**Arabidopsis thaliana DNA-directed RNA polymerase II subunit 7 (NRPB7) [P38421]**

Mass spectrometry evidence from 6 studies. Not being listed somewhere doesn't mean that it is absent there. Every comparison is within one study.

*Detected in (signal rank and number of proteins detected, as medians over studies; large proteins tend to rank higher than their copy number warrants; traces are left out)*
  seedling; no. 3600 of 5500 (2 studies, 3100 to 4000)
  whole plant; no. 6900 of 10000 (1 study)

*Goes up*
  Arabidopsis thaliana Col-0 plants | carbon starvation vs control with carbon | 1.6× (n=4)

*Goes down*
  seeds of Arabidopsis thaliana accession Cvi-0 | imbibed (48 h) vs after-ripened seeds, monosomal fraction | 4.6× (n=3)
  seeds of Arabidopsis thaliana accession Cvi-0 vs seeds of Arabidopsis thaliana accession Col-0 | Cvi-0 vs Col-0, imbibed seeds, monosomal fraction | 3.6× (n=3)
  seeds of Arabidopsis thaliana accession Cvi-0 vs seeds of Arabidopsis thaliana accession Col-0 | Cvi-0 vs Col-0, imbibed seeds, polysomal fraction | 2.4× (n=3)
  Arabidopsis thaliana cell suspension cultures | light-grown vs dark-grown | quantified only in dark (n=4)
  Arabidopsis thaliana Col-0 plants | nitrogen starvation vs control with nitrogen | 2× (n=4)